## JEQ12_010138 (Basement membrane-specific heparan sulfate proteoglycan core protein) in Ovis aries

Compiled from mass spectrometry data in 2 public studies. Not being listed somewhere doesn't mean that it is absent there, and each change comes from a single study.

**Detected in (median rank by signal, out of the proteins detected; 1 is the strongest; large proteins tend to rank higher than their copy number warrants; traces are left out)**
liver  rank 550 of 4800 (1 study)

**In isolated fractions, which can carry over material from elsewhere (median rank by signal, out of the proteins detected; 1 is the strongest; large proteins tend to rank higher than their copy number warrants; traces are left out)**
amniotic epithelial cells, culture medium  rank 68 of 2400 (1 study)
amniotic epithelial cells, microvesicle-depleted culture medium  rank 110 of 2100 (1 study)